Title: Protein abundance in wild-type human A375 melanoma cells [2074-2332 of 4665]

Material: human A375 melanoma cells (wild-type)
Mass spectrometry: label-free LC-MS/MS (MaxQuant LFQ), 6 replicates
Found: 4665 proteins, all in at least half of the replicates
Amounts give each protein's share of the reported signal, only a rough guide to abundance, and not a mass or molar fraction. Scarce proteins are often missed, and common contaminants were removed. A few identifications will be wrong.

Alpha-parvin (PARVA)  61 ppm
Ribulose-phosphate 3-epimerase (RPE/RPEL1)  60 ppm, found in 5 of 6
F-box only protein 22 (FBXO22)  60 ppm
U3 small nucleolar RNA-associated protein 14 homolog A (UTP14A)  60 ppm
Transmembrane emp24 domain-containing protein 4 (TMED4)  60 ppm
Enoyl-CoA delta isomerase 2 (ECI2)  60 ppm
DNA ligase 1 (LIG1)  60 ppm
Reactive oxygen species modulator 1 (ROMO1)  60 ppm
Zinc finger protein ZPR1 (ZPR1)  60 ppm
GRB10-interacting GYF protein 2 (GIGYF2)  60 ppm
Glia maturation factor beta (GMFB)  60 ppm
3-ketoacyl-CoA thiolase, peroxisomal (ACAA1)  60 ppm
Protein SON (SON)  60 ppm
Cytochrome b-c1 complex subunit 7 (UQCRB)  60 ppm
Four and a half LIM domains protein 1 (FHL1)  60 ppm
DNA-directed RNA polymerases I, II, and III subunit RPABC1 (POLR2E)  60 ppm
Gem-associated protein 4 (GEMIN4)  60 ppm
Integrator complex subunit 3 (INTS3)  60 ppm
Lys-63-specific deubiquitinase BRCC36 (BRCC3)  60 ppm
Transcriptional repressor p66-alpha (GATAD2A)  60 ppm
Regulation of nuclear pre-mRNA domain-containing protein 2 (RPRD2)  60 ppm
Striatin (STRN)  60 ppm
[Pyruvate dehydrogenase [acetyl-transferring]]-phosphatase 1, mitochondrial (PDP1)  60 ppm
Zinc finger CCCH domain-containing protein 4 (ZC3H4)  60 ppm
Protein O-GlcNAcase (OGA)  60 ppm
Transmembrane protein 87A (TMEM87A)  60 ppm
Exosome complex component RRP43 (EXOSC8)  59 ppm
Endoplasmic reticulum aminopeptidase 1 (ERAP1)  59 ppm
tRNA (guanine-N(7)-)-methyltransferase (METTL1)  59 ppm
Thiosulfate sulfurtransferase (TST)  59 ppm
Ras-related protein Rab-5B (RAB5B)  59 ppm
Cytochrome c oxidase subunit 6B1 (COX6B1)  59 ppm
SRSF protein kinase 1 (SRPK1)  59 ppm
dCTP pyrophosphatase 1 (DCTPP1)  59 ppm
Ras-related protein R-Ras (RRAS)  59 ppm
Integrin alpha-6 (ITGA6)  59 ppm
Core-binding factor subunit beta (CBFB)  59 ppm
Glycerol-3-phosphate phosphatase (PGP)  59 ppm
p21-activated protein kinase-interacting protein 1 (PAK1IP1)  59 ppm
Survival motor neuron protein (SMN1)  59 ppm, found in 4 of 6
DNA repair protein XRCC1 (XRCC1)  59 ppm
Tubulin-specific chaperone D (TBCD)  59 ppm
Dimethyladenosine transferase 2, mitochondrial (TFB2M)  59 ppm
Peptidyl-prolyl cis-trans isomerase FKBP11 (FKBP11)  59 ppm, found in 5 of 6
Centrosomal protein of 170 kDa (CEP170)  59 ppm
DNA-directed RNA polymerase II subunit RPB3 (POLR2C)  59 ppm
Ubiquilin-2 (UBQLN2)  59 ppm
Nucleolar protein 10 (NOL10)  59 ppm
Guanine nucleotide-exchange factor SEC12 (PREB)  59 ppm
Caspase-3 (CASP3)  59 ppm
Echinoderm microtubule-associated protein-like 4 (EML4)  59 ppm
Deoxyribose-phosphate aldolase (DERA)  59 ppm
Dual specificity mitogen-activated protein kinase kinase 2 (MAP2K2)  59 ppm
Suppressor of SWI4 1 homolog (PPAN)  59 ppm
Mitochondrial inner membrane m-AAA protease component AFG3L2 (AFG3L2)  58 ppm
Protein NipSnap homolog 3A (NIPSNAP3A)  58 ppm
Cytochrome c oxidase assembly protein COX20, mitochondrial (COX20)  58 ppm
TP53-binding protein 1 (TP53BP1)  58 ppm
Transmembrane protein 70, mitochondrial (TMEM70)  58 ppm
Zinc finger protein 638 (ZNF638)  58 ppm
THUMP domain-containing protein 1 (THUMPD1)  58 ppm
RNA polymerase-associated protein LEO1 (LEO1)  58 ppm
ATP synthase F(0) complex subunit g, mitochondrial (ATP5MG)  58 ppm
P antigen family member 5 (PAGE5)  58 ppm
Pyruvate dehydrogenase phosphatase regulatory subunit, mitochondrial (PDPR)  58 ppm
Elongator complex protein 1 (ELP1)  58 ppm
Serine/threonine-protein phosphatase 2A 56 kDa regulatory subunit delta isoform (PPP2R5D)  58 ppm
Ubiquitin-conjugating enzyme E2 E3 (UBE2E3)  58 ppm
Exosome complex component CSL4 (EXOSC1)  58 ppm, found in 5 of 6
NADH dehydrogenase [ubiquinone] iron-sulfur protein 7, mitochondrial (NDUFS7)  58 ppm
Pre-mRNA-splicing factor ATP-dependent RNA helicase DHX16 (DHX16)  58 ppm
Bifunctional polynucleotide phosphatase/kinase (PNKP)  58 ppm
Caspase-8 (CASP8)  58 ppm
Quinone oxidoreductase PIG3 (TP53I3)  58 ppm
Cysteine protease ATG4B (ATG4B)  58 ppm
Heme A synthase COX15 (COX15)  58 ppm
Parafibromin (CDC73)  58 ppm
MAGUK p55 subfamily member 2 (MPP2)  57 ppm, found in 3 of 6
Ribosomal protein S6 kinase alpha-1 (RPS6KA1)  57 ppm
Small ribosomal subunit protein mS40 (MRPS18B)  57 ppm
(E3-independent) E2 ubiquitin-conjugating enzyme (UBE2O)  57 ppm
RNA-binding protein 26 (RBM26)  57 ppm
Dynamin-1 (DNM1)  57 ppm
Probable ATP-dependent RNA helicase DDX41 (DDX41)  57 ppm
Thymocyte nuclear protein 1 (THYN1)  57 ppm
Protein CutA (CUTA)  57 ppm
BTB/POZ domain-containing protein KCTD12 (KCTD12)  57 ppm, found in 3 of 6
Heme-binding protein 1 (HEBP1)  57 ppm
Large ribosomal subunit protein uL15m (MRPL15)  57 ppm
Sorting nexin-6 (SNX6)  57 ppm
Golgi-resident adenosine 3',5'-bisphosphate 3'-phosphatase (BPNT2)  57 ppm
Poly(A)-specific ribonuclease PARN (PARN)  57 ppm
RNA-binding protein PNO1 (PNO1)  57 ppm
FMR1-interacting protein NUFIP2 (NUFIP2)  57 ppm
Serine/threonine-protein kinase PRP4 homolog (PRP4K)  57 ppm
Synaptogyrin-2 (SYNGR2)  57 ppm
Phosphatidylinositide phosphatase SAC2 (INPP5F)  57 ppm
5'-AMP-activated protein kinase catalytic subunit alpha-1 (PRKAA1)  57 ppm
Alpha-galactosidase A (GLA)  57 ppm
Protein S100-A16 (S100A16)  57 ppm
Peptidyl-prolyl cis-trans isomerase E (PPIE)  57 ppm
Ras-related protein Rab-35 (RAB35)  56 ppm
Glycogen synthase kinase-3 alpha (GSK3A)  56 ppm
Glutathione S-transferase Mu 1 (GSTM1/GSTM4)  56 ppm, found in 5 of 6
CD2-associated protein (CD2AP)  56 ppm
Ribose-5-phosphate isomerase (RPIA)  56 ppm
Zinc finger CCHC domain-containing protein 8 (ZCCHC8)  56 ppm
NADH dehydrogenase [ubiquinone] 1 alpha subcomplex subunit 6 (NDUFA6)  56 ppm
Sulfotransferase 1A4 (SULT1A4/SULT1A3)  56 ppm
Ras-related protein Rap-1A (RAP1A)  56 ppm, found in 3 of 6
Neuroguidin (NGDN)  56 ppm
DCN1-like protein 5 (DCUN1D5)  56 ppm
RNA polymerase-associated protein CTR9 homolog (CTR9)  56 ppm
Small acidic protein (SMAP)  56 ppm
Cytokine-like nuclear factor N-PAC (GLYR1)  56 ppm
U3 small nucleolar RNA-associated protein 18 homolog (UTP18)  56 ppm
HLA class II histocompatibility antigen gamma chain (CD74)  56 ppm, found in 5 of 6
Ferritin light chain (FTL)  56 ppm
General transcription factor 3C polypeptide 5 (GTF3C5)  56 ppm
Translation initiation factor eIF2B subunit gamma (EIF2B3)  56 ppm
Ras-related protein Rap-2c (RAP2C)  56 ppm, found in 5 of 6
Translation machinery-associated protein 7 (TMA7/TMA7B)  56 ppm
Protein scribble homolog (SCRIB)  56 ppm
Mitochondrial disaggregase (CLPB)  56 ppm
Bifunctional 3'-phosphoadenosine 5'-phosphosulfate synthase 2 (PAPSS2)  55 ppm
Adenosine 3'-phospho 5'-phosphosulfate transporter 1 (SLC35B2)  55 ppm
Stearoyl-CoA desaturase (SCD)  55 ppm
Golgin subfamily A member 2 (GOLGA2)  55 ppm
Myosin phosphatase Rho-interacting protein (MPRIP)  55 ppm
Plastin-1 (PLS1)  55 ppm
CCR4-NOT transcription complex subunit 3 (CNOT3)  55 ppm
Phosphatidylserine synthase 1 (PTDSS1)  55 ppm
UDP-N-acetylglucosamine--peptide N-acetylglucosaminyltransferase 110 kDa subunit (OGT)  55 ppm
U3 small nucleolar RNA-associated protein 4 homolog (UTP4)  55 ppm
Leucine-rich repeat-containing protein 40 (LRRC40)  55 ppm
Large ribosomal subunit protein bL9m (MRPL9)  55 ppm
Cohesin subunit SA-2 (STAG2)  55 ppm
Lysophospholipase-like protein 1 (LYPLAL1)  55 ppm
Protein AATF (AATF)  55 ppm
Protein PML (PML)  55 ppm
Splicing factor C9orf78 (C9orf78)  55 ppm
RNA-binding protein 34 (RBM34)  55 ppm
Transportin-2 (TNPO2)  55 ppm
Importin-11 (IPO11)  55 ppm
High affinity cationic amino acid transporter 1 (SLC7A1)  55 ppm
Peptidylprolyl isomerase domain and WD repeat-containing protein 1 (PPWD1)  55 ppm
Protein NipSnap homolog 2 (NIPSNAP2)  55 ppm, found in 5 of 6
Haloacid dehalogenase-like hydrolase domain-containing protein 2 (HDHD2)  55 ppm
Kinetochore-associated protein 1 (KNTC1)  55 ppm
Lanosterol synthase (LSS)  55 ppm
Polyadenylate-binding protein-interacting protein 1 (PAIP1)  55 ppm
Cyclin-dependent kinase 9 (CDK9)  55 ppm
DNA repair protein XRCC4 (XRCC4)  55 ppm
Endoplasmic reticulum membrane protein complex subunit 7 (EMC7)  55 ppm
Large ribosomal subunit protein mL38 (MRPL38)  55 ppm
E3 ubiquitin-protein ligase BRE1A (RNF20)  55 ppm
Protein LSM14 homolog B (LSM14B)  54 ppm, found in 5 of 6
Zinc finger CCCH domain-containing protein 18 (ZC3H18)  54 ppm
Guanine deaminase (GDA)  54 ppm
DNA ligase 3 (LIG3)  54 ppm
2-(3-amino-3-carboxypropyl)histidine synthase subunit 1 (DPH1)  54 ppm
m-AAA protease-interacting protein 1, mitochondrial (MAIP1)  54 ppm
UBX domain-containing protein 6 (UBXN6)  54 ppm
Myosin light chain kinase, smooth muscle (MYLK)  54 ppm, found in 5 of 6
Adapter SH3BGRL (SH3BGRL)  54 ppm
Nuclear factor NF-kappa-B p105 subunit (NFKB1)  54 ppm
PSME3-interacting protein (PSME3IP1)  54 ppm
Coiled-coil domain-containing protein 86 (CCDC86)  54 ppm
mRNA cap guanine-N(7) methyltransferase (RNMT)  54 ppm
Guanine nucleotide-binding protein-like 1 (GNL1)  54 ppm
IST1 homolog (IST1)  54 ppm
Long-chain-fatty-acid--CoA ligase 4 (ACSL4)  54 ppm
DNA polymerase delta catalytic subunit (POLD1)  54 ppm
Enhancer of mRNA-decapping protein 3 (EDC3)  54 ppm
Ribosomal RNA-processing protein 7 homolog A (RRP7A)  54 ppm
CD166 antigen (ALCAM)  54 ppm
U3 small nucleolar RNA-associated protein NOL7 (NOL7)  54 ppm
Rabankyrin-5 (ANKFY1)  54 ppm
Syntaxin-5 (STX5)  54 ppm
Protein FAM98B (FAM98B)  54 ppm
Developmentally-regulated GTP-binding protein 2 (DRG2)  53 ppm
NADH-ubiquinone oxidoreductase chain 5 (MT-ND5)  53 ppm
Syntaxin-binding protein 3 (STXBP3)  53 ppm
Receptor-type tyrosine-protein phosphatase eta (PTPRJ)  53 ppm, found in 5 of 6
Coilin (COIL)  53 ppm
Coiled-coil domain-containing protein 12 (CCDC12)  53 ppm, found in 5 of 6
Isovaleryl-CoA dehydrogenase, mitochondrial (IVD)  53 ppm
Exosome complex component RRP45 (EXOSC9)  53 ppm
Lysyl oxidase homolog 4 (LOXL4)  53 ppm
Dipeptidyl peptidase 9 (DPP9)  53 ppm
F-box-like/WD repeat-containing protein TBL1X (TBL1X/TBL1Y)  53 ppm
Glutathione-specific gamma-glutamylcyclotransferase 2 (CHAC2)  53 ppm
Large ribosomal subunit protein uL13m (MRPL13)  53 ppm
TRIO and F-actin-binding protein (TRIOBP)  53 ppm
DCC-interacting protein 13-alpha (APPL1)  53 ppm
Angio-associated migratory cell protein (AAMP)  53 ppm
17S U2 SnRNP complex component HTATSF1 (HTATSF1)  53 ppm
RNA helicase aquarius (AQR)  53 ppm
Immunoglobulin-binding protein 1 (IGBP1)  53 ppm
Notchless protein homolog 1 (NLE1)  53 ppm
Cytotoxic granule associated RNA binding protein TIA1 (TIA1)  53 ppm
Ataxin-2 (ATXN2)  53 ppm
Glutathione peroxidase 1 (GPX1)  53 ppm
Beta-2-syntrophin (SNTB2)  53 ppm
Ubiquitin-protein ligase E3A (UBE3A)  53 ppm
Lipid droplet-regulating VLDL assembly factor AUP1 (AUP1)  53 ppm
Protein Niban 1 (NIBAN1)  53 ppm
Monofunctional C1-tetrahydrofolate synthase, mitochondrial (MTHFD1L)  52 ppm
Histone chaperone ASF1A (ASF1A)  52 ppm, found in 5 of 6
Small ribosomal subunit protein mS23 (MRPS23)  52 ppm
Metaxin-1 (MTX1)  52 ppm
SWI/SNF-related matrix-associated actin-dependent regulator of chromatin subfamily A member 1 (SMARCA1)  52 ppm
Adaptin ear-binding coat-associated protein 2 (NECAP2)  52 ppm
Ragulator complex protein LAMTOR5 (LAMTOR5)  52 ppm, found in 5 of 6
Isochorismatase domain-containing protein 1 (ISOC1)  52 ppm
Transmembrane protein 214 (TMEM214)  52 ppm
Mitochondrial ornithine transporter 1 (SLC25A15)  52 ppm
DnaJ homolog subfamily C member 3 (DNAJC3)  52 ppm
Serum paraoxonase/arylesterase 2 (PON2)  52 ppm
Phosphomevalonate kinase (PMVK)  52 ppm
NudC domain-containing protein 2 (NUDCD2)  52 ppm
Kanadaptin (SLC4A1AP)  52 ppm
Kinesin-like protein KIF2C (KIF2C)  52 ppm
Cyclin-dependent kinase 11B (CDK11B/CDK11A)  52 ppm
KH domain-containing RNA-binding protein QKI (QKI)  52 ppm
Leucine-rich repeat and WD repeat-containing protein 1 (LRWD1)  52 ppm
Complex I assembly factor ACAD9, mitochondrial (ACAD9)  52 ppm
tRNA (guanine(27)-N(2))-dimethyltransferase (TRMT1L)  51 ppm
Mitochondrial fission factor (MFF)  51 ppm
Epidermal growth factor receptor substrate 15 (EPS15)  51 ppm
Armadillo repeat-containing protein 1 (ARMC1)  51 ppm
Ubiquitin-like-conjugating enzyme ATG3 (ATG3)  51 ppm
Large ribosomal subunit protein uL1m (MRPL1)  51 ppm
Mediator of DNA damage checkpoint protein 1 (MDC1)  51 ppm
HCLS1-associated protein X-1 (HAX1)  51 ppm
Endoplasmic reticulum transmembrane helix translocase (ATP13A1)  51 ppm
Zinc finger CCCH domain-containing protein 14 (ZC3H14)  51 ppm
Golgi reassembly-stacking protein 2 (GORASP2)  51 ppm
Metastasis-associated protein MTA1 (MTA1)  51 ppm
Abl interactor 2 (ABI2)  51 ppm
Galactokinase (GALK1)  51 ppm
Mitochondrial glutamate carrier 1 (SLC25A22)  51 ppm
BRISC and BRCA1-A complex member 1 (BABAM1)  51 ppm
Proteasome activator complex subunit 4 (PSME4)  51 ppm
Unconventional myosin-Ie (MYO1E)  51 ppm
Peflin (PEF1)  51 ppm
AP-2 complex subunit sigma (AP2S1)  51 ppm
Oxysterol-binding protein-related protein 8 (OSBPL8)  51 ppm
Large ribosomal subunit protein bL27m (MRPL27)  51 ppm
Ubiquitin carboxyl-terminal hydrolase 19 (USP19)  51 ppm
Probable cytosolic iron-sulfur protein assembly protein CIAO1 (CIAO1)  51 ppm
Nuclear ubiquitous casein and cyclin-dependent kinase substrate 1 (NUCKS1)  51 ppm, found in 4 of 6
Transcriptional repressor p66-beta (GATAD2B)  51 ppm
Nuclear pore membrane glycoprotein 210 (NUP210)  51 ppm
Large ribosomal subunit protein uL22m (MRPL22)  51 ppm
Eukaryotic translation initiation factor 2D (EIF2D)  51 ppm
Large ribosomal subunit protein mL44 (MRPL44)  51 ppm
Epidermal growth factor receptor kinase substrate 8 (EPS8)  51 ppm
Peroxisomal acyl-coenzyme A oxidase 1 (ACOX1)  51 ppm